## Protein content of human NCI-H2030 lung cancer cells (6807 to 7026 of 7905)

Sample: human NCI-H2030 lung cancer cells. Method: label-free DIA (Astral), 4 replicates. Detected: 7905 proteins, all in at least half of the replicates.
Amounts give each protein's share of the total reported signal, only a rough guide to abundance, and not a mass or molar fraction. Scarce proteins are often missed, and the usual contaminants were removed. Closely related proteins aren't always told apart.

| rank | gene name | accession | description | amount (ppm) | found in |
| --- | --- | --- | --- | --- | --- |
| 6807 | ANK2 | Q01484 | Ankyrin-2 | 2.5 | 4/4 |
| 6808 | MID1IP1 | Q9NPA3 | Mid1-interacting protein 1 | 2.5 | 3/4 |
| 6809 | CCND1 | P24385 | G1/S-specific cyclin-D1 | 2.5 | 4/4 |
| 6810 | RRAGA | Q7L523 | Ras-related GTP-binding protein A | 2.5 | 2/4 |
| 6811 | DNAJC25 | Q9H1X3 | DnaJ homolog subfamily C member 25 | 2.5 | 4/4 |
| 6812 | APEX2 | Q9UBZ4 | DNA-(apurinic or apyrimidinic site) endonuclease 2 | 2.5 | 2/4 |
| 6813 | UBE3B | Q7Z3V4 | Ubiquitin-protein ligase E3B | 2.5 | 4/4 |
| 6814 | NARF | Q9UHQ1 | Nuclear prelamin A recognition factor | 2.5 | 4/4 |
| 6815 | DROSHA | Q9NRR4 | Ribonuclease 3 | 2.5 | 4/4 |
| 6816 | ARV1 | Q9H2C2 | Protein ARV1 | 2.5 | 2/4 |
| 6817 | POMT2 | Q9UKY4 | Protein O-mannosyl-transferase 2 | 2.5 | 4/4 |
| 6818 | SLC25A36 | Q96CQ1 | Solute carrier family 25 member 36 | 2.5 | 4/4 |
| 6819 | RCBTB1 | Q8NDN9 | RCC1 and BTB domain-containing protein 1 | 2.5 | 4/4 |
| 6820 | TRMT2B | Q96GJ1 | tRNA (uracil-5-)-methyltransferase homolog B | 2.5 | 4/4 |
| 6821 | FER | P16591 | Tyrosine-protein kinase Fer | 2.5 | 4/4 |
| 6822 | HECTD4 | Q9Y4D8 | Probable E3 ubiquitin-protein ligase HECTD4 | 2.5 | 3/4 |
| 6823 | AMOTL1 | Q8IY63 | Angiomotin-like protein 1 | 2.5 | 4/4 |
| 6824 | LZTR1 | Q8N653 | Leucine-zipper-like transcriptional regulator 1 | 2.5 | 4/4 |
| 6825 | ACADS | P16219 | Short-chain specific acyl-CoA dehydrogenase, mitochondrial | 2.5 | 4/4 |
| 6826 | TEDC1 | Q86SX3 | Tubulin epsilon and delta complex protein 1 | 2.5 | 4/4 |
| 6827 | SLC25A30 | Q5SVS4 | Kidney mitochondrial carrier protein 1 | 2.5 | 3/4 |
| 6828 | STYX | Q8WUJ0 | Serine/threonine/tyrosine-interacting protein | 2.5 | 4/4 |
| 6829 | PGAP2 | Q9UHJ9 | Acyltransferase PGAP2 | 2.5 | 4/4 |
| 6830 | SNX29 | Q8TEQ0 | Sorting nexin-29 | 2.5 | 4/4 |
| 6831 | YAE1 | Q9NRH1 | Protein YAE1 homolog | 2.5 | 4/4 |
| 6832 | HROB | Q8N3J3 | Homologous recombination OB-fold protein | 2.5 | 4/4 |
| 6833 | PGAP6 | Q9HCN3 | Post-GPI attachment to proteins factor 6 | 2.5 | 3/4 |
| 6834 | GCH1 | P30793 | GTP cyclohydrolase 1 | 2.5 | 4/4 |
| 6835 | NKAPD1 | Q6ZUT1 | Uncharacterized protein NKAPD1 | 2.5 | 4/4 |
| 6836 | IL17RA | Q96F46 | Interleukin-17 receptor A | 2.5 | 4/4 |
| 6837 | PDLIM3 | Q53GG5 | PDZ and LIM domain protein 3 | 2.5 | 3/4 |
| 6838 | USP37 | Q86T82 | Ubiquitin carboxyl-terminal hydrolase 37 | 2.5 | 4/4 |
| 6839 | ELF2 | Q15723 | ETS-related transcription factor Elf-2 | 2.5 | 4/4 |
| 6840 | STARD3 | Q14849 | StAR-related lipid transfer protein 3 | 2.5 | 4/4 |
| 6841 | ELL2 | O00472 | RNA polymerase II elongation factor ELL2 | 2.5 | 4/4 |
| 6842 | TECPR1 | Q7Z6L1 | Tectonin beta-propeller repeat-containing protein 1 | 2.4 | 4/4 |
| 6843 | FAM200C | Q8IZ13 | Protein FAM200C | 2.4 | 4/4 |
| 6844 | ZNF8 | P17098 | Zinc finger protein 8 | 2.4 | 2/4 |
| 6845 | SCG2 | P13521 | Secretogranin-2 | 2.4 | 4/4 |
| 6846 | WDR25 | Q64LD2 | WD repeat-containing protein 25 | 2.4 | 4/4 |
| 6847 | TMCC1 | O94876 | Transmembrane and coiled-coil domains protein 1 | 2.4 | 3/4 |
| 6848 | KLHL18 | O94889 | Kelch-like protein 18 | 2.4 | 3/4 |
| 6849 | STXBP5 | Q5T5C0 | Syntaxin-binding protein 5 | 2.4 | 4/4 |
| 6850 | PBX2 | P40425 | Pre-B-cell leukemia transcription factor 2 | 2.4 | 4/4 |
| 6851 | GGNBP2 | Q9H3C7 | Gametogenetin-binding protein 2 | 2.4 | 4/4 |
| 6852 | RASSF7 | Q02833 | Ras association domain-containing protein 7 | 2.4 | 4/4 |
| 6853 | ALG3 | Q92685 | Dol-P-Man:Man(5)GlcNAc(2)-PP-Dol alpha-1,3-mannosyltransferase | 2.4 | 4/4 |
| 6854 | ADAP1 | O75689 | Arf-GAP with dual PH domain-containing protein 1 | 2.4 | 3/4 |
| 6855 | HERPUD2 | Q9BSE4 | Homocysteine-responsive endoplasmic reticulum-resident ubiquitin-like domain member 2 protein | 2.4 | 4/4 |
| 6856 | ARHGAP10 | A1A4S6 | Rho GTPase-activating protein 10 | 2.4 | 4/4 |
| 6857 | NGRN | Q9NPE2 | Neugrin | 2.4 | 4/4 |
| 6858 | SENP1 | Q9P0U3 | Sentrin-specific protease 1 | 2.4 | 4/4 |
| 6859 | ARF3 | P61204 | ADP-ribosylation factor 3 | 2.4 | 4/4 |
| 6860 | FBXO21 | O94952 | F-box only protein 21 | 2.4 | 3/4 |
| 6861 | YJU2B | P13994 | Probable splicing factor YJU2B | 2.4 | 4/4 |
| 6862 | ZNF316 | A6NFI3 | Zinc finger protein 316 | 2.4 | 4/4 |
| 6863 | FANCG | O15287 | Fanconi anemia group G protein | 2.4 | 4/4 |
| 6864 | SGMS1 | Q86VZ5 | Phosphatidylcholine:ceramide cholinephosphotransferase 1 | 2.4 | 3/4 |
| 6865 | FZR1 | Q9UM11 | Fizzy-related protein homolog | 2.4 | 4/4 |
| 6866 | GON4L | Q3T8J9 | GON-4-like protein | 2.4 | 4/4 |
| 6867 | SCAI | Q8N9R8 | Protein SCAI | 2.4 | 4/4 |
| 6868 | LIN54 | Q6MZP7 | Protein lin-54 homolog | 2.4 | 4/4 |
| 6869 | DOT1L | Q8TEK3 | Histone-lysine N-methyltransferase, H3 lysine-79 specific | 2.4 | 4/4 |
| 6870 | APBA2 | Q99767 | Amyloid-beta A4 precursor protein-binding family A member 2 | 2.4 | 4/4 |
| 6871 | MTNAP1 | Q9BSJ5 | Mitochondrial nucleoid-associated protein 1 | 2.4 | 4/4 |
| 6872 | METTL15 | A6NJ78 | 12S rRNA N(4)-cytidine methyltransferase METTL15 | 2.4 | 4/4 |
| 6873 | ZHX1 | Q9UKY1 | Zinc fingers and homeoboxes protein 1 | 2.4 | 4/4 |
| 6874 | FOSL1 | P15407 | Fos-related antigen 1 | 2.4 | 4/4 |
| 6875 | DOK1 | Q99704 | Docking protein 1 | 2.4 | 4/4 |
| 6876 | SNAPC3 | Q92966 | snRNA-activating protein complex subunit 3 | 2.4 | 2/4 |
| 6877 | ZCCHC7 | Q8N3Z6 | Zinc finger CCHC domain-containing protein 7 | 2.4 | 4/4 |
| 6878 | LCOR | Q96JN0 | Ligand-dependent corepressor | 2.4 | 4/4 |
| 6879 | PER1 | O15534 | Period circadian protein homolog 1 | 2.4 | 4/4 |
| 6880 | PEAK1 | Q9H792 | Inactive tyrosine-protein kinase PEAK1 | 2.4 | 4/4 |
| 6881 | MFSD8 | Q8NHS3 | Major facilitator superfamily domain-containing protein 8 | 2.4 | 3/4 |
| 6882 | CENPS | Q8N2Z9 | Centromere protein S | 2.4 | 4/4 |
| 6883 | CHD7 | Q9P2D1 | Chromodomain-helicase-DNA-binding protein 7 | 2.4 | 4/4 |
| 6884 | FXN | Q16595 | Frataxin, mitochondrial | 2.4 | 4/4 |
| 6885 | MSRB2 | Q9Y3D2 | Methionine-R-sulfoxide reductase B2, mitochondrial | 2.4 | 3/4 |
| 6886 | APBB2 | Q92870 | Amyloid beta precursor protein binding family B member 2 | 2.4 | 4/4 |
| 6887 | PHAF1 | Q9BSU1 | Phagosome assembly factor 1 | 2.3 | 3/4 |
| 6888 | SSX2IP | Q9Y2D8 | Afadin- and alpha-actinin-binding protein | 2.3 | 4/4 |
| 6889 | LATS2 | Q9NRM7 | Serine/threonine-protein kinase LATS2 | 2.3 | 4/4 |
| 6890 | MTSS2 | Q765P7 | Protein MTSS 2 | 2.3 | 4/4 |
| 6891 | SLC23A2 | Q9UGH3 | Solute carrier family 23 member 2 | 2.3 | 4/4 |
| 6892 | SETMAR | Q53H47 | Histone-lysine N-methyltransferase SETMAR | 2.3 | 4/4 |
| 6893 | C6orf120 | Q7Z4R8 | UPF0669 protein C6orf120 | 2.3 | 4/4 |
| 6894 | HOMER1 | Q86YM7 | Homer protein homolog 1 | 2.3 | 4/4 |
| 6895 | SOS2 | Q07890 | Son of sevenless homolog 2 | 2.3 | 4/4 |
| 6896 | CENPP | Q6IPU0 | Centromere protein P | 2.3 | 4/4 |
| 6897 | STEAP1 | Q9UHE8 | STEAP1 protein | 2.3 | 4/4 |
| 6898 | PIK3R3 | Q92569 | Phosphatidylinositol 3-kinase regulatory subunit gamma | 2.3 | 3/4 |
| 6899 | PARS2 | Q7L3T8 | Probable proline--tRNA ligase, mitochondrial | 2.3 | 4/4 |
| 6900 | PDK2 | Q15119 | [Pyruvate dehydrogenase (acetyl-transferring)] kinase isozyme 2, mitochondrial | 2.3 | 2/4 |
| 6901 | PRXL2C | Q7RTV5 | Peroxiredoxin-like 2C | 2.3 | 4/4 |
| 6902 | SEPTIN3 | Q9UH03 | Neuronal-specific septin-3 | 2.3 | 4/4 |
| 6903 | TBC1D1 | Q86TI0 | TBC1 domain family member 1 | 2.3 | 4/4 |
| 6904 | ACTR3B | Q9P1U1 | Actin-related protein 3B | 2.3 | 4/4 |
| 6905 | C1orf50 | Q9BV19 | Uncharacterized protein C1orf50 | 2.3 | 3/4 |
| 6906 | TENT2 | Q6PIY7 | Poly(A) RNA polymerase GLD2 | 2.3 | 4/4 |
| 6907 | SLC66A2 | Q8N2U9 | Solute carrier family 66 member 2 | 2.3 | 2/4 |
| 6908 | ASXL1 | Q8IXJ9 | Polycomb group protein ASXL1 | 2.3 | 4/4 |
| 6909 | ZNF562 | Q6V9R5 | Zinc finger protein 562 | 2.3 | 4/4 |
| 6910 | TOR2A | Q5JU69 | Torsin-2A | 2.3 | 4/4 |
| 6911 | ACVR1 | Q04771 | Activin receptor type-1 | 2.3 | 4/4 |
| 6912 | MAP2K6 | P52564 | Dual specificity mitogen-activated protein kinase kinase 6 | 2.3 | 4/4 |
| 6913 | TPK1 | Q9H3S4 | Thiamine pyrophosphokinase 1 | 2.3 | 4/4 |
| 6914 | RIOK3 | O14730 | Serine/threonine-protein kinase RIO3 | 2.3 | 2/4 |
| 6915 | CEP20 | Q96NB1 | Centrosomal protein 20 | 2.3 | 4/4 |
| 6916 | TYW5 | A2RUC4 | tRNA wybutosine-synthesizing protein 5 | 2.3 | 4/4 |
| 6917 | RGL2 | O15211 | Ral guanine nucleotide dissociation stimulator-like 2 | 2.3 | 3/4 |
| 6918 | TEPSIN | Q96N21 | AP-4 complex accessory subunit Tepsin | 2.3 | 4/4 |
| 6919 | METTL9 | Q9H1A3 | Protein-L-histidine N-pros-methyltransferase | 2.3 | 4/4 |
| 6920 | PACC1 | Q9H813 | Proton-activated chloride channel | 2.3 | 2/4 |
| 6921 | ZSCAN26 | Q16670 | Zinc finger and SCAN domain-containing protein 26 | 2.3 | 4/4 |
| 6922 | ASNSD1 | Q9NWL6 | Asparagine synthetase domain-containing protein 1 | 2.3 | 4/4 |
| 6923 | CCNE2 | O96020 | G1/S-specific cyclin-E2 | 2.3 | 3/4 |
| 6924 | KDM5B | Q9UGL1 | Lysine-specific demethylase 5B | 2.3 | 4/4 |
| 6925 | KANSL2 | Q9H9L4 | KAT8 regulatory NSL complex subunit 2 | 2.3 | 4/4 |
| 6926 | PPIP5K1 | Q6PFW1 | Inositol hexakisphosphate and diphosphoinositol-pentakisphosphate kinase 1 | 2.2 | 4/4 |
| 6927 | MAPKBP1 | O60336 | Mitogen-activated protein kinase-binding protein 1 | 2.2 | 4/4 |
| 6928 | MELK | Q14680 | Maternal embryonic leucine zipper kinase | 2.2 | 3/4 |
| 6929 | TRAF4 | Q9BUZ4 | TNF receptor-associated factor 4 | 2.2 | 4/4 |
| 6930 | SALL2 | Q9Y467 | Sal-like protein 2 | 2.2 | 4/4 |
| 6931 | CHPF | Q8IZ52 | Chondroitin sulfate synthase 2 | 2.2 | 4/4 |
| 6932 | ADAM22 | Q9P0K1 | Disintegrin and metalloproteinase domain-containing protein 22 | 2.2 | 3/4 |
| 6933 | PANK2 | Q9BZ23 | Pantothenate kinase 2, mitochondrial | 2.2 | 4/4 |
| 6934 | SLCO4A1 | Q96BD0 | Solute carrier organic anion transporter family member 4A1 | 2.2 | 4/4 |
| 6935 | C19orf25 | Q9UFG5 | UPF0449 protein C19orf25 | 2.2 | 4/4 |
| 6936 | STIM2 | Q9P246 | Stromal interaction molecule 2 | 2.2 | 4/4 |
| 6937 | IFT172 | Q9UG01 | Intraflagellar transport protein 172 homolog | 2.2 | 4/4 |
| 6938 | UBE2J2 | Q8N2K1 | Ubiquitin-conjugating enzyme E2 J2 | 2.2 | 4/4 |
| 6939 | JMY | Q8N9B5 | Junction-mediating and -regulatory protein | 2.2 | 3/4 |
| 6940 | KMT2C | Q8NEZ4 | Histone-lysine N-methyltransferase 2C | 2.2 | 4/4 |
| 6941 | MED13 | Q9UHV7 | Mediator of RNA polymerase II transcription subunit 13 | 2.2 | 4/4 |
| 6942 | DPP7 | Q9UHL4 | Dipeptidyl peptidase 2 | 2.2 | 3/4 |
| 6943 | RAPGEF1 | Q13905 | Rap guanine nucleotide exchange factor 1 | 2.2 | 4/4 |
| 6944 | TTC8 | Q8TAM2 | Tetratricopeptide repeat protein 8 | 2.2 | 4/4 |
| 6945 | NABP1 | Q96AH0 | SOSS complex subunit B2 | 2.2 | 3/4 |
| 6946 | XYLB | O75191 | Xylulose kinase | 2.2 | 4/4 |
| 6947 | CENATAC | Q86UT8 | Centrosomal AT-AC splicing factor | 2.2 | 3/4 |
| 6948 | SLC47A1 | Q96FL8 | Multidrug and toxin extrusion protein 1 | 2.2 | 4/4 |
| 6949 | FAM234B | A2RU67 | Protein FAM234B | 2.2 | 4/4 |
| 6950 | ENGASE | Q8NFI3 | Cytosolic endo-beta-N-acetylglucosaminidase | 2.2 | 4/4 |
| 6951 | SIPA1L2 | Q9P2F8 | Signal-induced proliferation-associated 1-like protein 2 | 2.2 | 4/4 |
| 6952 | GPRIN3 | Q6ZVF9 | G protein-regulated inducer of neurite outgrowth 3 | 2.2 | 4/4 |
| 6953 | KCTD18 | Q6PI47 | BTB/POZ domain-containing protein KCTD18 | 2.2 | 4/4 |
| 6954 | AREL1 | O15033 | Apoptosis-resistant E3 ubiquitin protein ligase 1 | 2.2 | 4/4 |
| 6955 | CTBS | Q01459 | Di-N-acetylchitobiase | 2.2 | 3/4 |
| 6956 | NUDT18 | Q6ZVK8 | 8-oxo-dGDP phosphatase NUDT18 | 2.2 | 4/4 |
| 6957 | MAN2C1 | Q9NTJ4 | Alpha-mannosidase 2C1 | 2.2 | 4/4 |
| 6958 | CCDC32 | Q9BV29 | Coiled-coil domain-containing protein 32 | 2.2 | 4/4 |
| 6959 | CCDC61 | Q9Y6R9 | Centrosomal protein CCDC61 | 2.2 | 4/4 |
| 6960 | GLRX2 | Q9NS18 | Glutaredoxin-2, mitochondrial | 2.1 | 3/4 |
| 6961 | TNRC6A | Q8NDV7 | Trinucleotide repeat-containing gene 6A protein | 2.1 | 4/4 |
| 6962 | ERICH1 | Q86X53 | Glutamate-rich protein 1 | 2.1 | 4/4 |
| 6963 | ARRDC1 | Q8N5I2 | Arrestin domain-containing protein 1 | 2.1 | 4/4 |
| 6964 | METTL18 | O95568 | Histidine protein methyltransferase 1 homolog | 2.1 | 4/4 |
| 6965 | RAD51D | O75771 | DNA repair protein RAD51 homolog 4 | 2.1 | 4/4 |
| 6966 | PARP16 | Q8N5Y8 | Protein mono-ADP-ribosyltransferase PARP16 | 2.1 | 3/4 |
| 6967 | ST3GAL4 | Q11206 | CMP-N-acetylneuraminate-beta-galactosamide-alpha-2,3-sialyltransferase 4 | 2.1 | 4/4 |
| 6968 | TNFAIP8L1 | Q8WVP5 | Tumor necrosis factor alpha-induced protein 8-like protein 1 | 2.1 | 4/4 |
| 6969 | RHBDD3 | Q9Y3P4 | Rhomboid domain-containing protein 3 | 2.1 | 4/4 |
| 6970 | TBC1D9 | Q6ZT07 | TBC1 domain family member 9 | 2.1 | 4/4 |
| 6971 | KRIT1 | O00522 | Krev interaction trapped protein 1 | 2.1 | 4/4 |
| 6972 | ADAT3 | Q96EY9 | Probable inactive tRNA-specific adenosine deaminase-like protein 3 | 2.1 | 4/4 |
| 6973 | ACBD4 | Q8NC06 | Acyl-CoA-binding domain-containing protein 4 | 2.1 | 4/4 |
| 6974 | CHKB | Q9Y259 | Choline/ethanolamine kinase | 2.1 | 4/4 |
| 6975 | PTGS2 | P35354 | Prostaglandin G/H synthase 2 | 2.1 | 3/4 |
| 6976 | ARFIP2 | P53365 | Arfaptin-2 | 2.1 | 3/4 |
| 6977 | ULK1 | O75385 | Serine/threonine-protein kinase ULK1 | 2.1 | 3/4 |
| 6978 | TWNK | Q96RR1 | Twinkle mtDNA helicase | 2.1 | 4/4 |
| 6979 | MKNK1 | Q9BUB5 | MAP kinase-interacting serine/threonine-protein kinase 1 | 2.1 | 4/4 |
| 6980 | CUEDC1 | Q9NWM3 | CUE domain-containing protein 1 | 2.1 | 4/4 |
| 6981 | LSM11 | P83369 | U7 snRNA-associated Sm-like protein LSm11 | 2.1 | 4/4 |
| 6982 | FAM117B | Q6P1L5 | Protein FAM117B | 2.1 | 4/4 |
| 6983 | SLC15A4 | Q8N697 | Solute carrier family 15 member 4 | 2.1 | 3/4 |
| 6984 | CYTH2 | Q99418 | Cytohesin-2 | 2.1 | 2/4 |
| 6985 | SEPSECS | Q9HD40 | O-phosphoseryl-tRNA(Sec) selenium transferase | 2.1 | 4/4 |
| 6986 | FHIP1B | Q8N612 | FHF complex subunit HOOK-interacting protein 1B | 2.1 | 4/4 |
| 6987 | CBX2 | Q14781 | Chromobox protein homolog 2 | 2.1 | 4/4 |
| 6988 | TRIM7 | Q9C029 | E3 ubiquitin-protein ligase TRIM7 | 2.1 | 4/4 |
| 6989 | GPATCH2L | Q9NWQ4 | G patch domain-containing protein 2-like | 2.1 | 4/4 |
| 6990 | PLEKHA3 | Q9HB20 | Pleckstrin homology domain-containing family A member 3 | 2.1 | 3/4 |
| 6991 | MTRF1L | Q9UGC7 | Peptide chain release factor 1-like, mitochondrial | 2.1 | 4/4 |
| 6992 | UBN1 | Q9NPG3 | Ubinuclein-1 | 2.1 | 4/4 |
| 6993 | BTBD1 | Q9H0C5 | BTB/POZ domain-containing protein 1 | 2 | 4/4 |
| 6994 | TTC7B | Q86TV6 | Tetratricopeptide repeat protein 7B | 2 | 4/4 |
| 6995 | HGFAC | Q04756 | Hepatocyte growth factor activator serine protease | 2 | 4/4 |
| 6996 | MCF2L | O15068 | Guanine nucleotide exchange factor DBS | 2 | 4/4 |
| 6997 | UPF3A | Q9H1J1 | Regulator of nonsense transcripts 3A | 2 | 4/4 |
| 6998 | PRKCE | Q02156 | Protein kinase C epsilon type | 2 | 4/4 |
| 6999 | FMNL3 | Q8IVF7 | Formin-like protein 3 | 2 | 4/4 |
| 7000 | KCTD21 | Q4G0X4 | BTB/POZ domain-containing protein KCTD21 | 2 | 3/4 |
| 7001 | TSPYL4 | Q9UJ04 | Testis-specific Y-encoded-like protein 4 | 2 | 4/4 |
| 7002 | MTFMT | Q96DP5 | Methionyl-tRNA formyltransferase, mitochondrial | 2 | 3/4 |
| 7003 | USP30 | Q70CQ3 | Ubiquitin carboxyl-terminal hydrolase 30 | 2 | 4/4 |
| 7004 | NTN4 | Q9HB63 | Netrin-4 | 2 | 4/4 |
| 7005 | NSD1 | Q96L73 | Histone-lysine N-methyltransferase, H3 lysine-36 specific | 2 | 4/4 |
| 7006 | LTBP4 | Q8N2S1 | Latent-transforming growth factor beta-binding protein 4 | 2 | 4/4 |
| 7007 | ZNF362 | Q5T0B9 | Zinc finger protein 362 | 2 | 3/4 |
| 7008 | EFHD1 | Q9BUP0 | EF-hand domain-containing protein D1 | 2 | 2/4 |
| 7009 | TGFBR1 | P36897 | TGF-beta receptor type-1 | 2 | 4/4 |
| 7010 | AGTPBP1 | Q9UPW5 | Cytosolic carboxypeptidase 1 | 2 | 4/4 |
| 7011 | TGFB2 | P61812 | Transforming growth factor beta-2 proprotein | 2 | 3/4 |
| 7012 | TNFRSF6B | O95407 | Tumor necrosis factor receptor superfamily member 6B | 2 | 4/4 |
| 7013 | RAB28 | P51157 | Ras-related protein Rab-28 | 2 | 3/4 |
| 7014 | CENPN | Q96H22 | Centromere protein N | 2 | 4/4 |
| 7015 | PATZ1 | Q9HBE1 | POZ-, AT hook-, and zinc finger-containing protein 1 | 2 | 4/4 |
| 7016 | MTMR10 | Q9NXD2 | Myotubularin-related protein 10 | 2 | 4/4 |
| 7017 | UBTD1 | Q9HAC8 | Ubiquitin domain-containing protein 1 | 2 | 2/4 |
| 7018 | SORBS1 | Q9BX66 | Sorbin and SH3 domain-containing protein 1 | 2 | 4/4 |
| 7019 | SMIM7 | Q9BQ49 | Small integral membrane protein 7 | 2 | 4/4 |
| 7020 | DNAJC6 | O75061 | Auxilin | 2 | 3/4 |
| 7021 | DEPDC1 | Q5TB30 | DEP domain-containing protein 1A | 2 | 3/4 |
| 7022 | MFGE8 | Q08431 | Lactadherin | 2 | 4/4 |
| 7023 | HASPIN | Q8TF76 | Serine/threonine-protein kinase haspin | 2 | 4/4 |
| 7024 | TNKS | O95271 | Poly [ADP-ribose] polymerase tankyrase-1 | 2 | 3/4 |
| 7025 | ANXA2P2 | A6NMY6 | Putative annexin A2-like protein | 2 | 2/4 |
| 7026 | CNRIP1 | Q96F85 | CB1 cannabinoid receptor-interacting protein 1 | 2 | 4/4 |